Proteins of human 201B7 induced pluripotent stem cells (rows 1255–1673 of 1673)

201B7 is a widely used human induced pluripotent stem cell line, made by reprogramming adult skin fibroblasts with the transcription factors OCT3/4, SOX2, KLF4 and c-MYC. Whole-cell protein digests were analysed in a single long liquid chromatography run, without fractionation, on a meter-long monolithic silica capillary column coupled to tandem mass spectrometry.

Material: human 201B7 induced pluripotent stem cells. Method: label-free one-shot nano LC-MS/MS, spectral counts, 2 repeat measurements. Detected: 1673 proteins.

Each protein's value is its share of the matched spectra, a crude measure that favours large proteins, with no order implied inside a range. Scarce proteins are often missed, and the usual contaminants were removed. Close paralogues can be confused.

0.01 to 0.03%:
  ACAA2, 3-ketoacyl-CoA thiolase, mitochondrial
  ACADM, Medium-chain specific acyl-CoA dehydrogenase, mitochondrial
  ACP1, Low molecular weight phosphotyrosine protein phosphatase
  ACTL6A, Actin-like protein 6A
  ACTR2, Actin-related protein 2
  ACY1, Aminoacylase-1
  ADD3, Gamma-adducin
  ADPRS, ADP-ribosylhydrolase ARH3
  ALDH4A1, Delta-1-pyrroline-5-carboxylate dehydrogenase, mitochondrial
  ALDH6A1, Methylmalonate-semialdehyde/malonate-semialdehyde dehydrogenase [acylating], mitochondrial
  ANK3, Ankyrin-3
  ANKHD1, Ankyrin repeat and KH domain-containing protein 1
  ANO10, Anoctamin-10
  AP1B1, AP-1 complex subunit beta-1
  AP1G1, AP-1 complex subunit gamma-1
  AP2A2, AP-2 complex subunit alpha-2
  AP3D1, AP-3 complex subunit delta-1
  AP3S1, AP-3 complex subunit sigma-1
  APMAP, Adipocyte plasma membrane-associated protein
  ARHGEF2, Rho guanine nucleotide exchange factor 2
  ARID3B, AT-rich interactive domain-containing protein 3B
  ARL6IP5, PRA1 family protein 3
  ARMT1, Damage-control phosphatase ARMT1
  ARPC3, Actin-related protein 2/3 complex subunit 3
  ARPC5L, Actin-related protein 2/3 complex subunit 5-like protein
  ASH2L, Set1/Ash2 histone methyltransferase complex subunit ASH2
  ASPH, Aspartyl/asparaginyl beta-hydroxylase
  ATP1B3, Sodium/potassium-transporting ATPase subunit beta-3
  ATP5MG, ATP synthase F(0) complex subunit g, mitochondrial
  ATP5PF, ATP synthase peripheral stalk subunit F6, mitochondrial
  ATP6V1E1, V-type proton ATPase subunit E 1
  BAG6, Large proline-rich protein BAG6
  BCAT1, Branched-chain-amino-acid aminotransferase, cytosolic
  BLVRB, Flavin reductase (NADPH)
  BUB1B, Mitotic checkpoint serine/threonine-protein kinase BUB1 beta
  BYSL, Bystin
  CARM1, Histone-arginine methyltransferase CARM1
  CASP3, Caspase-3
  CCDC12, Coiled-coil domain-containing protein 12
  CCDC124, Coiled-coil domain-containing protein 124
  CCDC47, PAT complex subunit CCDC47
  CD2AP, CD2-associated protein
  CD2BP2, CD2 antigen cytoplasmic tail-binding protein 2
  CDC123, Translation initiation factor eIF2 assembly protein
  CENPV, Centromere protein V
  CHD8, Chromodomain-helicase-DNA-binding protein 8
  CHEK2, Serine/threonine-protein kinase Chk2
  CHID1, Chitinase domain-containing protein 1
  CIAO1, Probable cytosolic iron-sulfur protein assembly protein CIAO1
  CLASP1, CLIP-associating protein 1
  CMAS, N-acylneuraminate cytidylyltransferase
  COLGALT1, Procollagen galactosyltransferase 1
  COPG1, Coatomer subunit gamma-1
  COPS2, COP9 signalosome complex subunit 2
  COPS3, COP9 signalosome complex subunit 3
  CPNE3, Copine-3
  CPOX, Oxygen-dependent coproporphyrinogen-III oxidase, mitochondrial
  CSNK2A2, Casein kinase II subunit alpha'
  CSTF2, Cleavage stimulation factor subunit 2
  DDAH2, Putative hydrolase DDAH2
  DDI2, Protein DDI1 homolog 2
  DDX10, Probable ATP-dependent RNA helicase DDX10
  DDX50, ATP-dependent RNA helicase DDX50
  DEK, Protein DEK
  DHX30, ATP-dependent RNA helicase DHX30
  DIMT1, Dimethyladenosine transferase
  DNAJB6, DnaJ homolog subfamily B member 6
  DPF2, Zinc finger protein ubi-d4
  DR1, Protein Dr1
  EBNA1BP2, Probable rRNA-processing protein EBP2
  ECH1, Delta(3,5)-Delta(2,4)-dienoyl-CoA isomerase, mitochondrial
  ECHS1, Enoyl-CoA hydratase, mitochondrial
  ECI2, Enoyl-CoA delta isomerase 2
  EEF1B2, Elongation factor 1-beta
  EIF2AK2, Interferon-induced, double-stranded RNA-activated protein kinase
  EIF4G3, Eukaryotic translation initiation factor 4 gamma 3
  EMG1, Ribosomal RNA small subunit methyltransferase NEP1
  EPHX1, Epoxide hydrolase 1
  EPN1, Epsin-1
  ERAP1, Endoplasmic reticulum aminopeptidase 1
  EXOSC5, Exosome complex component RRP46
  FAM162A, Protein FAM162A
  FANCI, Fanconi anemia group I protein
  FBL, rRNA 2'-O-methyltransferase fibrillarin
  FDPS, Farnesyl pyrophosphate synthase
  FERMT2, Fermitin family homolog 2
  FIP1L1, Pre-mRNA 3'-end-processing factor FIP1
  FKBP5, Peptidyl-prolyl cis-trans isomerase FKBP5
  FNBP1L, Formin-binding protein 1-like
  FTO, Alpha-ketoglutarate-dependent dioxygenase FTO
  GAR1, H/ACA ribonucleoprotein complex subunit 1
  GCA, Grancalcin
  GGH, Gamma-glutamyl hydrolase
  GLMN, Glomulin
  GLRX3, Glutaredoxin-3
  GLUL, Glutamine synthetase
  GNL3, Guanine nucleotide-binding protein-like 3
  GOLPH3, Golgi phosphoprotein 3
  GORASP2, Golgi reassembly-stacking protein 2
  GRHPR, Glyoxylate reductase/hydroxypyruvate reductase
  GRWD1, Glutamate-rich WD repeat-containing protein 1
  HDHD5, Haloacid dehalogenase-like hydrolase domain-containing 5
  HIBCH, 3-hydroxyisobutyryl-CoA hydrolase, mitochondrial
  HNRNPH2, Heterogeneous nuclear ribonucleoprotein H2
  HYPK, Huntingtin-interacting protein K
  IARS2, Isoleucine--tRNA ligase, mitochondrial
  IDE, Insulin-degrading enzyme
  IGFBP2, Insulin-like growth factor-binding protein 2
  IPO11, Importin-11
  IRF2BPL, Probable E3 ubiquitin-protein ligase IRF2BPL
  ITPA, Inosine triphosphate pyrophosphatase
  JUP, Junction plakoglobin
  KIF20A, Kinesin-like protein KIF20A
  LAMP2, Lysosome-associated membrane glycoprotein 2
  LCMT1, Leucine carboxyl methyltransferase 1
  LRPAP1, Alpha-2-macroglobulin receptor-associated protein
  LSM12, Protein LSM12
  LSM14A, Protein LSM14 homolog A
  MAD2L1, Mitotic spindle assembly checkpoint protein MAD2A
  MAN2B1, Lysosomal alpha-mannosidase
  MAP4K4, Mitogen-activated protein kinase kinase kinase kinase 4
  MAPRE2, Microtubule-associated protein RP/EB family member 2
  MAT2A, S-adenosylmethionine synthase isoform type-2
  MBD3, Methyl-CpG-binding domain protein 3
  MDC1, Mediator of DNA damage checkpoint protein 1
  ME2, NAD-dependent malic enzyme, mitochondrial
  METAP1, Methionine aminopeptidase 1
  MIF, Macrophage migration inhibitory factor
  MIX23, Protein MIX23
  MLH1, DNA mismatch repair protein Mlh1
  MMS19, MMS19 nucleotide excision repair protein homolog
  MPDU1, Mannose-P-dolichol utilization defect 1 protein
  MRPL15, Large ribosomal subunit protein uL15m
  MRPL19, Large ribosomal subunit protein bL19m
  MRPL23, Large ribosomal subunit protein uL23m
  MRPL39, Large ribosomal subunit protein mL39
  MRPL4, Large ribosomal subunit protein uL4m
  MSI1, RNA-binding protein Musashi homolog 1
  MSI2, RNA-binding protein Musashi homolog 2
  MTA1, Metastasis-associated protein MTA1
  MTCH2, Mitochondrial carrier homolog 2
  MYG1, MYG1 exonuclease
  MYO1B, Unconventional myosin-Ib
  NACA, Nascent polypeptide-associated complex subunit alpha
  NAMPT, Nicotinamide phosphoribosyltransferase
  NANS, N-acetylneuraminate-9-phosphate synthase
  NAXE, NAD(P)H-hydrate epimerase
  NCAPG, Condensin complex subunit 3
  NCAPH, Condensin complex subunit 2
  NCLN, BOS complex subunit NCLN
  NDUFB10, NADH dehydrogenase [ubiquinone] 1 beta subcomplex subunit 10
  NDUFS3, NADH dehydrogenase [ubiquinone] iron-sulfur protein 3, mitochondrial
  NDUFV1, NADH dehydrogenase [ubiquinone] flavoprotein 1, mitochondrial
  NIP7, 60S ribosome subunit biogenesis protein NIP7 homolog
  NLE1, Notchless protein homolog 1
  NOB1, RNA-binding protein NOB1
  NOL11, Nucleolar protein 11
  NOL9, Polynucleotide 5'-hydroxyl-kinase NOL9
  NRBP1, Nuclear receptor-binding protein
  NTPCR, Cancer-related nucleoside-triphosphatase
  NUCB2, Nucleobindin-2
  NUDT16L1, Tudor-interacting repair regulator protein
  NUP43, Nucleoporin Nup43
  NUP58, Nucleoporin p58/p45
  NUP88, Nuclear pore complex protein Nup88
  NXF1, Nuclear RNA export factor 1
  NXN, Nucleoredoxin
  OCIAD1, OCIA domain-containing protein 1
  ORC3, Origin recognition complex subunit 3
  OSBPL8, Oxysterol-binding protein-related protein 8
  OSBPL9, Oxysterol-binding protein-related protein 9
  PAFAH1B1, Platelet-activating factor acetylhydrolase IB subunit beta
  PAPOLA, Poly(A) polymerase alpha
  PARN, Poly(A)-specific ribonuclease PARN
  PBDC1, Protein PBDC1
  PCCB, Propionyl-CoA carboxylase beta chain, mitochondrial
  PCYOX1, Prenylcysteine oxidase 1
  PDCD4, Programmed cell death protein 4
  PDS5B, Sister chromatid cohesion protein PDS5 homolog B
  PFDN6, Prefoldin subunit 6
  PGM1, Phosphoglucomutase-1
  PGP, Glycerol-3-phosphate phosphatase
  PIN1, Peptidyl-prolyl cis-trans isomerase NIMA-interacting 1
  PITPNB, Phosphatidylinositol transfer protein beta isoform
  PLCG1, 1-phosphatidylinositol 4,5-bisphosphate phosphodiesterase gamma-1
  PLOD1, Procollagen-lysine,2-oxoglutarate 5-dioxygenase 1
  POLD3, DNA polymerase delta subunit 3
  POLDIP2, Polymerase delta-interacting protein 2
  POU5F1, POU domain, class 5, transcription factor 1
  PPAN, Suppressor of SWI4 1 homolog
  PPME1, Protein phosphatase methylesterase 1
  PPP2R5D, Serine/threonine-protein phosphatase 2A 56 kDa regulatory subunit delta isoform
  PPP4C, Serine/threonine-protein phosphatase 4 catalytic subunit
  PPP6R3, Serine/threonine-protein phosphatase 6 regulatory subunit 3
  PREP, Prolyl endopeptidase
  PRKCI, Protein kinase C iota type
  PRP4K, Serine/threonine-protein kinase PRP4 homolog
  PSMB4, Proteasome subunit beta type-4
  PSMG1, Proteasome assembly chaperone 1
  PTCD3, Small ribosomal subunit protein mS39
  PTGES2, Prostaglandin E synthase 2
  PTK7, Inactive tyrosine-protein kinase 7
  PTPN6, Tyrosine-protein phosphatase non-receptor type 6
  PUM3, Pumilio homolog 3
  PUS1, Pseudouridylate synthase 1 homolog
  PUS7, Pseudouridylate synthase 7 homolog
  QDPR, Dihydropteridine reductase
  RAB3B, Ras-related protein Rab-3B
  RALA, Ras-related protein Ral-A
  RBFOX1, RNA binding protein fox-1 homolog 1
  RBM12B, RNA-binding protein 12B
  RBM42, RNA-binding protein 42
  RBPJ, Recombining binding protein suppressor of hairless
  RBPMS2, RNA-binding protein with multiple splicing 2
  RFC5, Replication factor C subunit 5
  RNMT, mRNA cap guanine-N(7) methyltransferase
  RO60, RNA-binding protein RO60
  ROCK1, Rho-associated protein kinase 1
  RPA2, Replication protein A 32 kDa subunit
  RPF2, Ribosome production factor 2 homolog
  RPL21, Large ribosomal subunit protein eL21
  RPP30, Ribonuclease P protein subunit p30
  RPS28, Small ribosomal subunit protein eS28
  RRP1B, Ribosomal RNA processing protein 1 homolog B
  RRS1, Ribosome biogenesis regulatory protein homolog
  SAMM50, Sorting and assembly machinery component 50 homolog
  SAR1A, Small COPII coat GTPase SAR1A
  SDHB, Succinate dehydrogenase [ubiquinone] iron-sulfur subunit, mitochondrial
  SEC11A, Signal peptidase complex catalytic subunit SEC11A
  SEC13, Protein SEC13 homolog
  SEH1L, Nucleoporin SEH1
  SF3B4, Splicing factor 3B subunit 4
  SKIC8, Superkiller complex protein 8
  SLC25A4, ADP/ATP translocase 1
  SLC2A1, Solute carrier family 2, facilitated glucose transporter member 1
  SLK, STE20-like serine/threonine-protein kinase
  SMARCAD1, SWI/SNF-related matrix-associated actin-dependent regulator of chromatin subfamily A containing DEAD/H box 1
  SMPD4, Sphingomyelin phosphodiesterase 4
  SNRPD3, Small nuclear ribonucleoprotein Sm D3
  SORT1, Sortilin
  SPATS2L, SPATS2-like protein
  SRPK1, SRSF protein kinase 1
  SRSF11, Serine/arginine-rich splicing factor 11
  ST13P4, Putative protein FAM10A4
  STAU1, Double-stranded RNA-binding protein Staufen homolog 1
  STRBP, Spermatid perinuclear RNA-binding protein
  STT3B, Dolichyl-diphosphooligosaccharide--protein glycosyltransferase subunit STT3B
  SUPT5H, Transcription elongation factor SPT5
  SUPT6H, Transcription elongation factor SPT6
  SYNE2, Nesprin-2
  TAB1, TGF-beta-activated kinase 1 and MAP3K7-binding protein 1
  TBCE, Tubulin-specific chaperone E
  TBRG4, FAST kinase domain-containing protein 4
  TFRC, Transferrin receptor protein 1
  THOC2, THO complex subunit 2
  THOC6, THO complex subunit 6
  THUMPD3, tRNA (guanine(6)-N(2))-methyltransferase THUMP3
  THY1, Thy-1 membrane glycoprotein
  TIA1, Cytotoxic granule associated RNA binding protein TIA1
  TJP2, Tight junction protein 2
  TMEM205, Transmembrane protein 205
  TMEM214, Transmembrane protein 214
  TMOD3, Tropomodulin-3
  TOX4, TOX high mobility group box family member 4
  TPD52, Tumor protein D52
  TPD52L2, Tumor protein D54
  TRAPPC3, Trafficking protein particle complex subunit 3
  TSFM, Elongation factor Ts, mitochondrial
  TUBA4A, Tubulin alpha-4A chain
  TUBB6, Tubulin beta-6 chain
  TXN2, Thioredoxin, mitochondrial
  UBA6, Ubiquitin-like modifier-activating enzyme 6
  UBAP2, Ubiquitin-associated protein 2
  UBE2G1, Ubiquitin-conjugating enzyme E2 G1
  UBQLN4, Ubiquilin-4
  UBTF, Nucleolar transcription factor 1
  UCHL3, Ubiquitin carboxyl-terminal hydrolase isozyme L3
  UFL1, E3 UFM1-protein ligase 1
  UFM1, Ubiquitin-fold modifier 1
  UNG, Uracil-DNA glycosylase
  UTP15, U3 small nucleolar RNA-associated protein 15 homolog
  UTP18, U3 small nucleolar RNA-associated protein 18 homolog
  UTP6, U3 small nucleolar RNA-associated protein 6 homolog
  VAT1L, Synaptic vesicle membrane protein VAT-1 homolog-like
  VPS35, Vacuolar protein sorting-associated protein 35
  WDR77, Methylosome protein WDR77
  XPNPEP1, Xaa-Pro aminopeptidase 1
  YARS2, Tyrosine--tRNA ligase, mitochondrial
  ZMPSTE24, CAAX prenyl protease 1 homolog
  ZNF462, Zinc finger protein 462

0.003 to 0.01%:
  AAAS, Aladin
  AGL, Glycogen debranching enzyme
  ALDH1B1, Aldehyde dehydrogenase X, mitochondrial
  ARAP1, Arf-GAP with Rho-GAP domain, ANK repeat and PH domain-containing protein 1
  ARL1, ADP-ribosylation factor-like protein 1
  ARL2, ADP-ribosylation factor-like protein 2
  ARL8B, ADP-ribosylation factor-like protein 8B
  ATP2B1, Plasma membrane calcium-transporting ATPase 1
  ATP6AP1, V-type proton ATPase subunit S1
  ATP6V1G1, V-type proton ATPase subunit G 1
  BACC1, BPTF-associated chromatin complex component 1
  BCAM, Basal cell adhesion molecule
  BEND3, BEN domain-containing protein 3
  BOLA2, BolA-like protein 2
  CCAR1, Cell division cycle and apoptosis regulator protein 1
  CD81, CD81 antigen
  CDC16, Cell division cycle protein 16 homolog
  CIAO2B, Cytosolic iron-sulfur assembly component 2B
  CISD2, CDGSH iron-sulfur domain-containing protein 2
  CIT, Citron Rho-interacting kinase
  CLPTM1, Putative lipid scramblase CLPTM1
  CMPK1, UMP-CMP kinase
  CNOT7, CCR4-NOT transcription complex subunit 7
  CSTF3, Cleavage stimulation factor subunit 3
  CTSV, Cathepsin L2
  CYFIP1, Cytoplasmic FMR1-interacting protein 1
  CYRIB, CYFIP-related Rac1 interactor B
  DAXX, Death domain-associated protein 6
  DERL1, Derlin-1
  DHX29, ATP-dependent RNA helicase DHX29
  DNAJB11, DnaJ homolog subfamily B member 11
  DNAJC9, DnaJ homolog subfamily C member 9
  DPM1, Dolichol-phosphate mannosyltransferase subunit 1
  DYNC1LI2, Cytoplasmic dynein 1 light intermediate chain 2
  EDC4, Enhancer of mRNA-decapping protein 4
  EIF1, Eukaryotic translation initiation factor 1
  EIF2AK4, eIF-2-alpha kinase GCN2
  EIF3F, Eukaryotic translation initiation factor 3 subunit F
  EIF3K, Eukaryotic translation initiation factor 3 subunit K
  EIF4A2, Eukaryotic initiation factor 4A-II
  EIF6, Eukaryotic translation initiation factor 6
  EPPK1, Epiplakin
  ERO1A, ERO1-like protein alpha
  ESRP1, Epithelial splicing regulatory protein 1
  EXOSC3, Exosome complex component RRP40
  FAF2, FAS-associated factor 2
  FAM98B, Protein FAM98B
  FLII, Protein flightless-1 homolog
  GCDH, Glutaryl-CoA dehydrogenase, mitochondrial
  GEMIN4, Gem-associated protein 4
  GFM1, Elongation factor G, mitochondrial
  GPX1, Glutathione peroxidase 1
  GSR, Glutathione reductase, mitochondrial
  GTF2E1, General transcription factor IIE subunit 1
  HMOX2, Heme oxygenase 2
  ILVBL, 2-hydroxyacyl-CoA lyase 2
  IMP3, U3 small nucleolar ribonucleoprotein protein IMP3
  INCENP, Inner centromere protein
  KAT7, Histone acetyltransferase KAT7
  KYAT3, Kynurenine--oxoglutarate transaminase 3
  LANCL1, Glutathione S-transferase LANCL1
  LMAN2, Vesicular integral-membrane protein VIP36
  LRWD1, Leucine-rich repeat and WD repeat-containing protein 1
  LSS, Lanosterol synthase
  MAD1L1, Mitotic spindle assembly checkpoint protein MAD1
  METTL16, RNA N(6)-adenosine-methyltransferase METTL16
  MIA3, Transport and Golgi organization protein 1 homolog
  MICU2, Calcium uptake protein 2, mitochondrial
  MRPL21, Large ribosomal subunit protein bL21m
  MRPL37, Large ribosomal subunit protein mL37
  MTX1, Metaxin-1
  NAE1, NEDD8-activating enzyme E1 regulatory subunit
  NDUFA9, NADH dehydrogenase [ubiquinone] 1 alpha subcomplex subunit 9, mitochondrial
  NRDC, Nardilysin
  NUP54, Nucleoporin p54
  NUP85, Nuclear pore complex protein Nup85
  OSBP, Oxysterol-binding protein 1
  PAPSS1, Bifunctional 3'-phosphoadenosine 5'-phosphosulfate synthase 1
  PDCD6, Programmed cell death protein 6
  PIGS, GPI-anchor transamidase component PIGS
  POLD2, DNA polymerase delta subunit 2
  PPP1R7, Protein phosphatase 1 regulatory subunit 7
  PPP2R1B, Serine/threonine-protein phosphatase 2A 65 kDa regulatory subunit A beta isoform
  PPP4R3A, Serine/threonine-protein phosphatase 4 regulatory subunit 3A
  PSMB1, Proteasome subunit beta type-1
  PTPN1, Tyrosine-protein phosphatase non-receptor type 1
  PTPRF, Receptor-type tyrosine-protein phosphatase F
  PTPRZ1, Receptor-type tyrosine-protein phosphatase zeta
  PWP1, Periodic tryptophan protein 1 homolog
  PWP2, Periodic tryptophan protein 2 homolog
  RAB13, Ras-related protein Rab-13
  RNF2, E3 ubiquitin-protein ligase RING2
  RNPS1, RNA-binding protein with serine-rich domain 1
  RPRD1B, Regulation of nuclear pre-mRNA domain-containing protein 1B
  RRP7A, Ribosomal RNA-processing protein 7 homolog A
  SF3A2, Splicing factor 3A subunit 2
  SKIC3, Superkiller complex protein 3
  SMNDC1, Survival of motor neuron-related-splicing factor 30
  SNX3, Sorting nexin-3
  SORL1, Sortilin-related receptor
  SPC25, Kinetochore protein Spc25
  STX8, Syntaxin-8
  SUPV3L1, ATP-dependent RNA helicase SUPV3L1, mitochondrial
  SYNJ2BP, Synaptojanin-2-binding protein
  TFCP2, Alpha-globin transcription factor CP2
  TFG, Protein TFG
  THUMPD1, THUMP domain-containing protein 1
  TIMM13, Mitochondrial import inner membrane translocase subunit Tim13
  TIMM50, Mitochondrial import inner membrane translocase subunit TIM50
  TIMM8A, Mitochondrial import inner membrane translocase subunit Tim8 A
  TM9SF3, Transmembrane 9 superfamily member 3
  TMED7, Transmembrane emp24 domain-containing protein 7
  TMEM126A, Transmembrane protein 126A
  TMTC3, Protein O-mannosyl-transferase TMTC3
  TPX2, Targeting protein for Xklp2
  TRIP12, E3 ubiquitin-protein ligase TRIP12
  TSNAX, Translin-associated protein X
  UBQLN1, Ubiquilin-1
  UBXN1, UBX domain-containing protein 1
  UMPS, Uridine 5'-monophosphate synthase
  UTP4, U3 small nucleolar RNA-associated protein 4 homolog
  VPS26A, Vacuolar protein sorting-associated protein 26A
  VPS4B, Vacuolar protein sorting-associated protein 4B
  WDR74, WD repeat-containing protein 74
  YTHDF1, YTH domain-containing family protein 1
  ZCCHC8, Zinc finger CCHC domain-containing protein 8
  ZNF532, Zinc finger protein 532
  ZNF638, Zinc finger protein 638
  ZW10, Centromere/kinetochore protein zw10 homolog